# C29F3.7, CUB-like domain-containing protein, Caenorhabditis elegans [O17616]

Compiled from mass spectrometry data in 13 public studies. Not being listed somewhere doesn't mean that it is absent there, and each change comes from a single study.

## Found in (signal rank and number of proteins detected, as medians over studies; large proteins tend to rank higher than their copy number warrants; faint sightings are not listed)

  intestine [#900 of 2100 (1 study)]
  young adult [#1900 of 5400 (1 study)]
  whole body [#2700 of 5100 (4 studies, 2000 to 3200)]
  whole organism [#2900 of 5200 (2 studies, 2600 to 3100)]
  whole animal [#3100 of 5500 (2 studies, 2500 to 3700)]

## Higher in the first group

  UV-B (60 mJ/cm2, 6 h) vs mock treatment — whole L1 larvae of Caenorhabditis elegans (wild type N2) — 2.1x (n=5)
  UV-B (60 mJ/cm2, 6 h) vs mock treatment — whole L1 larvae of Caenorhabditis elegans lin-52(n771) mutants — 1.8x (n=5)
  L3 larvae (exiting dauer) vs dauer larvae — whole daf-2(e1370) mutant Caenorhabditis elegans larvae — quantified only in L3 larva (n=3)
  day 6 vs day 0, wild type — insoluble protein aggregates from Caenorhabditis elegans — 2.1x (n=3)
  adult day 12 vs adult day 2, both control RNAi — whole adult Caenorhabditis elegans worms fed E. coli HT115 — 1.7x (n=5)
  vhl-1(ok161) mutant vs wild type — young adult Caenorhabditis elegans worms — 3.9x (n=3)

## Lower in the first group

  day 5 vs day 1 of adulthood, wild type — whole adult C. elegans worms — 1.6x (n=4)
  daf-2(e1370) vs wild type, both at day 15 of adulthood — whole adult C. elegans worms — 2.9x (n=4)
  cisplatin (300 ug/ml, 6 h) vs untreated, in sek-1 mutants — 1-day-old adult Caenorhabditis elegans sek-1 mutant worms — 1.3x (n=4)

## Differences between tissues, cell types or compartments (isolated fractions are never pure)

  gonad vs intestine, single-worm tissue — Caenorhabditis elegans — quantified only in intestine, 1 worm (n=6)
  gonad vs intestine, tissue pooled from five worms — Caenorhabditis elegans — quantified only in intestine, 5 worms (n=4)
  gonad vs intestine — Caenorhabditis elegans — quantified only in intestine (n=3)